## YDL073W – UPF0592 protein YDL073W in Saccharomyces cerevisiae

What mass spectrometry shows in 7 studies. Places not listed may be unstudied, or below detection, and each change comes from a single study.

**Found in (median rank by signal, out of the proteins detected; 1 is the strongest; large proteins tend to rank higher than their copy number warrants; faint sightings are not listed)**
* cultured cells | rank 2800 of 4500 (4 studies, 2200 to 3000)

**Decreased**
* Saccharomyces cerevisiae chemostat cultures at dilution rate 0.2 per hour; nitrogen limitation (C/N 50) vs carbon limitation: 1.3× (n=2)
* Saccharomyces cerevisiae BY4741 rrp6 deletion cells vs Saccharomyces cerevisiae BY4741 wild-type cells; rrp6 deletion vs wild type, both naive: 1.6× (n=4)

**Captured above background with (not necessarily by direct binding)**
* pull-downs from Saccharomyces cerevisiae cell lysates; microcystin-LR beads (rapamycin-treated cells) vs empty beads: 39× (n=3)
* pull-downs from Saccharomyces cerevisiae cell lysates; microcystin-LR beads (exponentially growing cells) vs empty beads: 46× (n=3)